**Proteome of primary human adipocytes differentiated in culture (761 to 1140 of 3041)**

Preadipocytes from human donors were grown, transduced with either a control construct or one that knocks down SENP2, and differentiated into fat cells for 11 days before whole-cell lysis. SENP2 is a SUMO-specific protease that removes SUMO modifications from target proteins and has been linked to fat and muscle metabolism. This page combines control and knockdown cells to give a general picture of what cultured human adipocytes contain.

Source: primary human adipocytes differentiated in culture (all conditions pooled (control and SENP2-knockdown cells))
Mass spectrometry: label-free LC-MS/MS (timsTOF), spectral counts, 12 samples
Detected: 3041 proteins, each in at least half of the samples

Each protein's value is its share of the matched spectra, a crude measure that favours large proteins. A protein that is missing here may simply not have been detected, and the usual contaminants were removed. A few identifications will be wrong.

| gene | accession | amount (%) | detected in |
| --- | --- | --- | --- |
| BSG | P35613 | 0.039 | 12/12 |
| LMAN1 | P49257 | 0.039 | 12/12 |
| PSMD5 | Q16401 | 0.039 | 12/12 |
| SERPINB1 | P30740 | 0.039 | 12/12 |
| GPT | P24298 | 0.039 | 12/12 |
| NDUFS3 | O75489 | 0.039 | 12/12 |
| DHX15 | O43143 | 0.039 | 12/12 |
| AKR7A2 | O43488 | 0.039 | 12/12 |
| ATP5F1C | P36542 | 0.039 | 12/12 |
| COPG2 | Q9UBF2 | 0.039 | 12/12 |
| PSMA4 | P25789 | 0.039 | 12/12 |
| WFS1 | O76024 | 0.039 | 12/12 |
| CAPG | P40121 | 0.039 | 12/12 |
| NUCB1 | Q02818 | 0.039 | 12/12 |
| NDUFA9 | Q16795 | 0.039 | 12/12 |
| NQO2 | P16083 | 0.039 | 12/12 |
| MCTS1 | Q9ULC4 | 0.039 | 12/12 |
| IDH3G | P51553 | 0.039 | 12/12 |
| ARPC1A | Q92747 | 0.039 | 12/12 |
| YWHAQ | P27348 | 0.038 | 12/12 |
| EIF2B4 | Q9UI10 | 0.038 | 12/12 |
| ECI1 | P42126 | 0.038 | 12/12 |
| LGALS1 | P09382 | 0.038 | 12/12 |
| SLC25A10 | Q9UBX3 | 0.038 | 12/12 |
| CYB5A | P00167 | 0.038 | 12/12 |
| ADPGK | Q9BRR6 | 0.038 | 12/12 |
| FSCN1 | Q16658 | 0.038 | 12/12 |
| ABCD3 | P28288 | 0.038 | 12/12 |
| ARHGDIA | P52565 | 0.038 | 12/12 |
| RPL5 | P46777 | 0.038 | 12/12 |
| RPS5 | P46782 | 0.038 | 12/12 |
| NOP56 | O00567 | 0.038 | 12/12 |
| HSPA12A | O43301 | 0.038 | 12/12 |
| BCKDHA | P12694 | 0.038 | 12/12 |
| MGLL | Q99685 | 0.038 | 12/12 |
| UBE2L3 | P68036 | 0.038 | 12/12 |
| RPS17 | P08708 | 0.038 | 12/12 |
| PMPCA | Q10713 | 0.038 | 12/12 |
| UBA6 | A0AVT1 | 0.038 | 12/12 |
| GOLGB1 | Q14789 | 0.038 | 12/12 |
| SYNM | O15061 | 0.038 | 12/12 |
| VWA8 | A3KMH1 | 0.038 | 12/12 |
| PPP2CB | P62714 | 0.038 | 12/12 |
| HMOX1 | P09601 | 0.038 | 12/12 |
| DCN | P07585 | 0.038 | 12/12 |
| EEF1D | P29692 | 0.037 | 12/12 |
| EHD4 | Q9H223 | 0.037 | 12/12 |
| MTAP | Q13126 | 0.037 | 12/12 |
| ARHGEF2 | Q92974 | 0.037 | 12/12 |
| ALDH1L2 | Q3SY69 | 0.037 | 12/12 |
| MRPS31 | Q92665 | 0.037 | 12/12 |
| INF2 | Q27J81 | 0.037 | 12/12 |
| MFGE8 | Q08431 | 0.037 | 12/12 |
| ISOC1 | Q96CN7 | 0.037 | 12/12 |
| RPS11 | P62280 | 0.037 | 12/12 |
| CAMK1 | Q14012 | 0.037 | 12/12 |
| ATP13A1 | Q9HD20 | 0.037 | 12/12 |
| XPNPEP1 | Q9NQW7 | 0.037 | 12/12 |
| SNX2 | O60749 | 0.037 | 12/12 |
| ATP6V0A1 | Q93050 | 0.037 | 12/12 |
| RPL32 | P62910 | 0.037 | 12/12 |
| ABCE1 | P61221 | 0.037 | 12/12 |
| CPNE1 | Q99829 | 0.037 | 12/12 |
| RPS6 | P62753 | 0.037 | 12/12 |
| GDI1 | P31150 | 0.037 | 12/12 |
| FBLN2 | P98095 | 0.037 | 12/12 |
| SPAG9 | O60271 | 0.037 | 12/12 |
| CSTB | P04080 | 0.037 | 12/12 |
| ANKFY1 | Q9P2R3 | 0.037 | 12/12 |
| DDT | P30046 | 0.037 | 12/12 |
| PAK2 | Q13177 | 0.036 | 12/12 |
| GLUL | P15104 | 0.036 | 12/12 |
| C1QBP | Q07021 | 0.036 | 12/12 |
| ME3 | Q16798 | 0.036 | 12/12 |
| ALPL | P05186 | 0.036 | 12/12 |
| GSTO1 | P78417 | 0.036 | 12/12 |
| CHCHD3 | Q9NX63 | 0.036 | 12/12 |
| RTCB | Q9Y3I0 | 0.036 | 12/12 |
| NAGK | Q9UJ70 | 0.036 | 12/12 |
| CSRP1 | P21291 | 0.036 | 12/12 |
| FAHD1 | Q6P587 | 0.036 | 12/12 |
| DDX5 | P17844 | 0.036 | 12/12 |
| TBCA | O75347 | 0.036 | 12/12 |
| PPA2 | Q9H2U2 | 0.036 | 12/12 |
| RSU1 | Q15404 | 0.036 | 12/12 |
| NDUFB10 | O96000 | 0.036 | 12/12 |
| MYO1B | O43795 | 0.036 | 12/12 |
| HMGCS1 | Q01581 | 0.036 | 12/12 |
| ARL8B | Q9NVJ2 | 0.036 | 12/12 |
| DDX39B | Q13838 | 0.036 | 12/12 |
| NSFL1C | Q9UNZ2 | 0.036 | 12/12 |
| PSMA1 | P25786 | 0.036 | 12/12 |
| TPP1 | O14773 | 0.035 | 12/12 |
| PTGES2 | Q9H7Z7 | 0.035 | 12/12 |
| COX5B | P10606 | 0.035 | 12/12 |
| NPC1 | O15118 | 0.035 | 12/12 |
| PPM1B | O75688 | 0.035 | 12/12 |
| MOGS | Q13724 | 0.035 | 12/12 |
| SNX6 | Q9UNH7 | 0.035 | 12/12 |
| HARS1 | P12081 | 0.035 | 12/12 |
| PFAS | O15067 | 0.035 | 12/12 |
| NPLOC4 | Q8TAT6 | 0.035 | 12/12 |
| BCL2L13 | Q9BXK5 | 0.035 | 12/12 |
| COL6A2 | P12110 | 0.035 | 12/12 |
| TNC | P24821 | 0.035 | 12/12 |
| CLMN | Q96JQ2 | 0.035 | 12/12 |
| NUDT5 | Q9UKK9 | 0.035 | 12/12 |
| UFL1 | O94874 | 0.035 | 12/12 |
| KANK1 | Q14678 | 0.034 | 12/12 |
| USP9X | Q93008 | 0.034 | 12/12 |
| DYNC1LI2 | O43237 | 0.034 | 12/12 |
| FKBP9 | O95302 | 0.034 | 12/12 |
| PLAA | Q9Y263 | 0.034 | 12/12 |
| EHHADH | Q08426 | 0.034 | 11/12 |
| C2CD2 | Q9Y426 | 0.034 | 12/12 |
| LIMA1 | Q9UHB6 | 0.034 | 12/12 |
| DCAF8 | Q5TAQ9 | 0.034 | 12/12 |
| RECQL | P46063 | 0.034 | 12/12 |
| CPOX | P36551 | 0.034 | 12/12 |
| SF3B3 | Q15393 | 0.034 | 12/12 |
| RPL24 | P83731 | 0.034 | 12/12 |
| ERGIC1 | Q969X5 | 0.034 | 12/12 |
| UCHL1 | P09936 | 0.034 | 12/12 |
| EIF3H | O15372 | 0.034 | 12/12 |
| RPL18A | Q02543 | 0.033 | 12/12 |
| DCXR | Q7Z4W1 | 0.033 | 12/12 |
| UQCRFS1 | P47985 | 0.033 | 12/12 |
| PLBD2 | Q8NHP8 | 0.033 | 12/12 |
| IDH3B | O43837 | 0.033 | 12/12 |
| ITIH5 | Q86UX2 | 0.033 | 12/12 |
| TMX3 | Q96JJ7 | 0.033 | 12/12 |
| ACAD11 | Q709F0 | 0.033 | 11/12 |
| PRPF8 | Q6P2Q9 | 0.033 | 12/12 |
| AGPAT2 | O15120 | 0.033 | 12/12 |
| CNPY2 | Q9Y2B0 | 0.033 | 12/12 |
| SPARC | P09486 | 0.033 | 12/12 |
| PDHX | O00330 | 0.033 | 12/12 |
| PNPT1 | Q8TCS8 | 0.033 | 12/12 |
| COPS2 | P61201 | 0.033 | 12/12 |
| TSFM | P43897 | 0.033 | 12/12 |
| ZYX | Q15942 | 0.033 | 12/12 |
| HNRNPA3 | P51991 | 0.033 | 12/12 |
| ILF2 | Q12905 | 0.033 | 12/12 |
| SKIC3 | Q6PGP7 | 0.033 | 12/12 |
| WASHC5 | Q12768 | 0.033 | 12/12 |
| HMGB1 | P09429 | 0.033 | 12/12 |
| TUBB3 | Q13509 | 0.033 | 12/12 |
| VPS26A | O75436 | 0.033 | 12/12 |
| ERO1A | Q96HE7 | 0.033 | 12/12 |
| ITPR2 | Q14571 | 0.033 | 11/12 |
| GORASP2 | Q9H8Y8 | 0.033 | 12/12 |
| SLC25A22 | Q9H936 | 0.033 | 12/12 |
| DNPEP | Q9ULA0 | 0.032 | 12/12 |
| PSMD4 | P55036 | 0.032 | 12/12 |
| PSMA5 | P28066 | 0.032 | 12/12 |
| CUL4B | Q13620 | 0.032 | 12/12 |
| NMT1 | P30419 | 0.032 | 12/12 |
| SFPQ | P23246 | 0.032 | 12/12 |
| DNAJA1 | P31689 | 0.032 | 12/12 |
| TXNRD2 | Q9NNW7 | 0.032 | 12/12 |
| TIMM44 | O43615 | 0.032 | 12/12 |
| RPS13 | P62277 | 0.032 | 12/12 |
| PTPN1 | P18031 | 0.032 | 12/12 |
| RPL18 | Q07020 | 0.032 | 12/12 |
| CTTN | Q14247 | 0.032 | 12/12 |
| MPST | P25325 | 0.032 | 12/12 |
| PITPNB | P48739 | 0.032 | 12/12 |
| PSMB7 | Q99436 | 0.032 | 12/12 |
| RRAS | P10301 | 0.032 | 12/12 |
| DDX21 | Q9NR30 | 0.032 | 12/12 |
| EIF4G2 | P78344 | 0.032 | 12/12 |
| DYNLL1 | P63167 | 0.032 | 12/12 |
| RAB18 | Q9NP72 | 0.032 | 12/12 |
| DPP7 | Q9UHL4 | 0.032 | 12/12 |
| PLIN2 | Q99541 | 0.032 | 12/12 |
| GALNT2 | Q10471 | 0.032 | 12/12 |
| EGFR | P00533 | 0.032 | 12/12 |
| PRPS1 | P60891 | 0.031 | 12/12 |
| MRPS7 | Q9Y2R9 | 0.031 | 12/12 |
| LMAN2 | Q12907 | 0.031 | 12/12 |
| RPL10 | P27635 | 0.031 | 12/12 |
| EIF3F | O00303 | 0.031 | 12/12 |
| PBXIP1 | Q96AQ6 | 0.031 | 12/12 |
| IPO4 | Q8TEX9 | 0.031 | 12/12 |
| RAD23B | P54727 | 0.031 | 12/12 |
| HTRA2 | O43464 | 0.031 | 12/12 |
| PSMA3 | P25788 | 0.031 | 12/12 |
| PARP1 | P09874 | 0.031 | 12/12 |
| AK4 | P27144 | 0.031 | 12/12 |
| GLS | O94925 | 0.031 | 12/12 |
| PTPN11 | Q06124 | 0.031 | 12/12 |
| PRKRA | O75569 | 0.031 | 12/12 |
| EIF3D | O15371 | 0.031 | 12/12 |
| CKMT2 | P17540 | 0.031 | 11/12 |
| POLDIP2 | Q9Y2S7 | 0.031 | 12/12 |
| EXOC4 | Q96A65 | 0.031 | 12/12 |
| HINT2 | Q9BX68 | 0.031 | 12/12 |
| MRPL44 | Q9H9J2 | 0.031 | 12/12 |
| ESYT2 | A0FGR8 | 0.031 | 12/12 |
| SF3B1 | O75533 | 0.031 | 12/12 |
| YWHAB | P31946 | 0.031 | 12/12 |
| RPL13 | P26373 | 0.03 | 12/12 |
| LPCAT3 | Q6P1A2 | 0.03 | 12/12 |
| DNAJB1 | P25685 | 0.03 | 12/12 |
| FKBP3 | Q00688 | 0.03 | 12/12 |
| SOD1 | P00441 | 0.03 | 12/12 |
| MPC2 | O95563 | 0.03 | 12/12 |
| NOP58 | Q9Y2X3 | 0.03 | 12/12 |
| MFN2 | O95140 | 0.03 | 12/12 |
| RMDN3 | Q96TC7 | 0.03 | 12/12 |
| SUMF2 | Q8NBJ7 | 0.03 | 12/12 |
| APOOL | Q6UXV4 | 0.03 | 12/12 |
| ACADSB | P45954 | 0.03 | 12/12 |
| DBNL | Q9UJU6 | 0.03 | 12/12 |
| MTCH1 | Q9NZJ7 | 0.03 | 12/12 |
| BASP1 | P80723 | 0.03 | 12/12 |
| KPNA4 | O00629 | 0.03 | 12/12 |
| BPNT1 | O95861 | 0.03 | 12/12 |
| HNRNPR | O43390 | 0.03 | 12/12 |
| RTCA | O00442 | 0.03 | 12/12 |
| BPNT2 | Q9NX62 | 0.03 | 12/12 |
| SEC22B | O75396 | 0.03 | 12/12 |
| ELOC | Q15369 | 0.03 | 12/12 |
| FAHD2A | Q96GK7 | 0.03 | 12/12 |
| GSTK1 | Q9Y2Q3 | 0.03 | 12/12 |
| CNN2 | Q99439 | 0.03 | 12/12 |
| COPS6 | Q7L5N1 | 0.03 | 12/12 |
| BCAT2 | O15382 | 0.03 | 12/12 |
| CD248 | Q9HCU0 | 0.03 | 12/12 |
| CLPTM1 | O96005 | 0.03 | 12/12 |
| TKFC | Q3LXA3 | 0.03 | 12/12 |
| IVD | P26440 | 0.03 | 12/12 |
| RPL12 | P30050 | 0.03 | 12/12 |
| OLA1 | Q9NTK5 | 0.03 | 12/12 |
| RPL30 | P62888 | 0.029 | 12/12 |
| ANO10 | Q9NW15 | 0.029 | 12/12 |
| MRPS22 | P82650 | 0.029 | 12/12 |
| RPL23 | P62829 | 0.029 | 12/12 |
| ABHD14B | Q96IU4 | 0.029 | 12/12 |
| TMX1 | Q9H3N1 | 0.029 | 12/12 |
| DYNC1I2 | Q13409 | 0.029 | 12/12 |
| SFXN1 | Q9H9B4 | 0.029 | 12/12 |
| HNRNPC | P07910 | 0.029 | 12/12 |
| NDUFA13 | Q9P0J0 | 0.029 | 12/12 |
| CNN3 | Q15417 | 0.029 | 12/12 |
| SEC61A1 | P61619 | 0.029 | 12/12 |
| COPZ1 | P61923 | 0.029 | 12/12 |
| EIF6 | P56537 | 0.029 | 12/12 |
| PSMB3 | P49720 | 0.029 | 12/12 |
| EIF1AX | P47813 | 0.029 | 12/12 |
| CKMT1A | P12532 | 0.029 | 12/12 |
| TPM1 | P09493 | 0.029 | 12/12 |
| ALAD | P13716 | 0.029 | 12/12 |
| GLG1 | Q92896 | 0.029 | 12/12 |
| H2BC12 | O60814 | 0.029 | 12/12 |
| LMNB1 | P20700 | 0.029 | 12/12 |
| FKBP2 | P26885 | 0.029 | 12/12 |
| CAPZA1 | P52907 | 0.029 | 12/12 |
| GPS1 | Q13098 | 0.029 | 12/12 |
| RAB10 | P61026 | 0.029 | 12/12 |
| SDHB | P21912 | 0.029 | 12/12 |
| ABCF1 | Q8NE71 | 0.029 | 12/12 |
| TUBB4B | P68371 | 0.029 | 12/12 |
| IKBIP | Q70UQ0 | 0.029 | 12/12 |
| MRPL15 | Q9P015 | 0.029 | 12/12 |
| ERP44 | Q9BS26 | 0.029 | 12/12 |
| GAPVD1 | Q14C86 | 0.029 | 12/12 |
| ABHD15 | Q6UXT9 | 0.029 | 12/12 |
| PALLD | Q8WX93 | 0.029 | 12/12 |
| SEL1L | Q9UBV2 | 0.029 | 12/12 |
| FUBP1 | Q96AE4 | 0.029 | 12/12 |
| CSDE1 | O75534 | 0.029 | 12/12 |
| PCBP2 | Q15366 | 0.029 | 12/12 |
| RPL23A | P62750 | 0.029 | 12/12 |
| ILK | Q13418 | 0.029 | 12/12 |
| AP1G1 | O43747 | 0.029 | 12/12 |
| H1-2 | P16403 | 0.029 | 12/12 |
| TP53I3 | Q53FA7 | 0.029 | 12/12 |
| C11orf54 | Q9H0W9 | 0.029 | 12/12 |
| NOP2 | P46087 | 0.028 | 12/12 |
| IGF2BP2 | Q9Y6M1 | 0.028 | 12/12 |
| RPL15 | P61313 | 0.028 | 12/12 |
| NAGLU | P54802 | 0.028 | 12/12 |
| CD44 | P16070 | 0.028 | 12/12 |
| GLO1 | Q04760 | 0.028 | 12/12 |
| EIF2B1 | Q14232 | 0.028 | 12/12 |
| NONO | Q15233 | 0.028 | 12/12 |
| RPL26 | P61254 | 0.028 | 12/12 |
| ARPC1B | O15143 | 0.028 | 12/12 |
| DHRS7 | Q9Y394 | 0.028 | 12/12 |
| RAB1B | Q9H0U4 | 0.028 | 12/12 |
| PSMB2 | P49721 | 0.028 | 12/12 |
| DTYMK | P23919 | 0.028 | 12/12 |
| HSD11B1 | P28845 | 0.028 | 12/12 |
| FDXR | P22570 | 0.028 | 12/12 |
| COPS5 | Q92905 | 0.028 | 12/12 |
| PSMB4 | P28070 | 0.028 | 12/12 |
| CTSA | P10619 | 0.028 | 12/12 |
| TMX2 | Q9Y320 | 0.028 | 12/12 |
| MRPL37 | Q9BZE1 | 0.028 | 12/12 |
| S100A11 | P31949 | 0.028 | 12/12 |
| PPP2R2A | P63151 | 0.028 | 12/12 |
| RPL27A | P46776 | 0.028 | 12/12 |
| GET3 | O43681 | 0.028 | 12/12 |
| TMT1A | Q9H8H3 | 0.028 | 12/12 |
| EPS15L1 | Q9UBC2 | 0.027 | 12/12 |
| RPS18 | P62269 | 0.027 | 12/12 |
| SKIC2 | Q15477 | 0.027 | 12/12 |
| PSME1 | Q06323 | 0.027 | 12/12 |
| DHCR7 | Q9UBM7 | 0.027 | 12/12 |
| CDC37 | Q16543 | 0.027 | 12/12 |
| SH3BGRL | O75368 | 0.027 | 12/12 |
| RCN3 | Q96D15 | 0.027 | 12/12 |
| NDUFA12 | Q9UI09 | 0.027 | 12/12 |
| BCKDHB | P21953 | 0.027 | 12/12 |
| CYC1 | P08574 | 0.027 | 12/12 |
| COQ9 | O75208 | 0.027 | 12/12 |
| MLEC | Q14165 | 0.027 | 12/12 |
| PRCP | P42785 | 0.027 | 12/12 |
| MAPRE1 | Q15691 | 0.027 | 12/12 |
| ACP2 | P11117 | 0.027 | 12/12 |
| ARSA | P15289 | 0.027 | 12/12 |
| SORT1 | Q99523 | 0.027 | 12/12 |
| KHSRP | Q92945 | 0.026 | 12/12 |
| SNX1 | Q13596 | 0.026 | 12/12 |
| CLYBL | Q8N0X4 | 0.026 | 12/12 |
| SV2A | Q7L0J3 | 0.026 | 11/12 |
| RPL27 | P61353 | 0.026 | 12/12 |
| DDAH1 | O94760 | 0.026 | 12/12 |
| MT-ND5 | P03915 | 0.026 | 12/12 |
| DNAJC11 | Q9NVH1 | 0.026 | 12/12 |
| STT3B | Q8TCJ2 | 0.026 | 12/12 |
| CARS2 | Q9HA77 | 0.026 | 12/12 |
| CRTAP | O75718 | 0.026 | 12/12 |
| ALDH16A1 | Q8IZ83 | 0.026 | 12/12 |
| SERPINB9 | P50453 | 0.026 | 12/12 |
| UNG | P13051 | 0.026 | 12/12 |
| MTX2 | O75431 | 0.026 | 12/12 |
| COX6C | P09669 | 0.026 | 12/12 |
| CNBP | P62633 | 0.026 | 12/12 |
| EIF3G | O75821 | 0.026 | 12/12 |
| COX5A | P20674 | 0.026 | 12/12 |
| UROD | P06132 | 0.026 | 12/12 |
| UMPS | P11172 | 0.026 | 12/12 |
| ACAD8 | Q9UKU7 | 0.026 | 12/12 |
| NFS1 | Q9Y697 | 0.026 | 12/12 |
| HEBP1 | Q9NRV9 | 0.026 | 12/12 |
| THRSP | Q92748 | 0.026 | 10/12 |
| DDAH2 | O95865 | 0.026 | 12/12 |
| ADIRF | Q15847 | 0.026 | 12/12 |
| CSAD | Q9Y600 | 0.026 | 12/12 |
| CTSC | P53634 | 0.026 | 12/12 |
| EIF5 | P55010 | 0.026 | 12/12 |
| LGALS3 | P17931 | 0.026 | 12/12 |
| SPCS2 | Q15005 | 0.025 | 12/12 |
| DAP3 | P51398 | 0.025 | 12/12 |
| RPS15A | P62244 | 0.025 | 12/12 |
| DHRS7B | Q6IAN0 | 0.025 | 12/12 |
| LYPLAL1 | Q5VWZ2 | 0.025 | 12/12 |
| HSPA2 | P54652 | 0.025 | 12/12 |
| COASY | Q13057 | 0.025 | 12/12 |
| YWHAH | Q04917 | 0.025 | 12/12 |
| SUB1 | P53999 | 0.025 | 12/12 |
| LANCL1 | O43813 | 0.025 | 12/12 |
| NIT1 | Q86X76 | 0.025 | 12/12 |
| GBF1 | Q92538 | 0.025 | 12/12 |
| HMOX2 | P30519 | 0.025 | 12/12 |
| RANGAP1 | P46060 | 0.025 | 12/12 |
| KPNA1 | P52294 | 0.025 | 12/12 |
| MVK | Q03426 | 0.025 | 12/12 |
| PGM3 | O95394 | 0.025 | 12/12 |
| ITGA5 | P08648 | 0.025 | 12/12 |
| HSPE1 | P61604 | 0.025 | 12/12 |
| SUGT1 | Q9Y2Z0 | 0.025 | 12/12 |
| PRMT5 | O14744 | 0.025 | 12/12 |
| TACO1 | Q9BSH4 | 0.025 | 12/12 |
| ABCD2 | Q9UBJ2 | 0.025 | 12/12 |
| DNAJB11 | Q9UBS4 | 0.025 | 12/12 |
| FUS | P35637 | 0.025 | 12/12 |
| BDH2 | Q9BUT1 | 0.025 | 12/12 |